# CAPNS1 Calpain small subunit 1 in Canis lupus [J9NT23]

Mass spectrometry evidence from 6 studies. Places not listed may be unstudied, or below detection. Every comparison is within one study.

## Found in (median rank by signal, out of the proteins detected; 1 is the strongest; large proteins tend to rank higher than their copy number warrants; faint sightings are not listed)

mammary tumor: no. 270 of 2000 (1 study)
endothelial colony-forming cells: no. 670 of 7200 (1 study)
SI-6 cells (Canis lupus familiaris with Influenza A virus): no. 720 of 1300 (1 study)
MDCK cells (Canis lupus familiaris with Influenza A virus): no. 770 of 1300 (1 study)

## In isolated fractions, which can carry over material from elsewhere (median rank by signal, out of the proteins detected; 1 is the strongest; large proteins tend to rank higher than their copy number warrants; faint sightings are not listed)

distal colon, mucus: no. 760 of 3600 (1 study)
proximal colon, mucus: no. 730 of 3200 (1 study)
dog uterine stromal cells, extracellular vesicles: no. 640 of 2200 (1 study)
cecum, mucus: no. 750 of 2700 (1 study)

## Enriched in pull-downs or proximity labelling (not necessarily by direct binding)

streptavidin pull-downs of APEX2 proximity-labelled proteins from MDCK-II cells | Pals1-APEX2-EGFP (0 min) vs NES-APEX2 control | 2.2x (n=4)